RHTO_06584 WD-repeat protein, Rhodotorula toruloides

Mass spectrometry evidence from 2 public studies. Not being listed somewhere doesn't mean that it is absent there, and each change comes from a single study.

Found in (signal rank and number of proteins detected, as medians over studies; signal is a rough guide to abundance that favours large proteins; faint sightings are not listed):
• cultured cells; #1300 of 2000 (1 study)

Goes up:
• 120 h stationary phase vs 48 h exponential phase [Rhodotorula toruloides cells grown on xylose in batch bioreactors]: 1.6-fold (n=3)
• 168 h late stationary phase vs 48 h exponential phase [Rhodotorula toruloides cells grown on xylose in batch bioreactors]: 1.7-fold (n=3)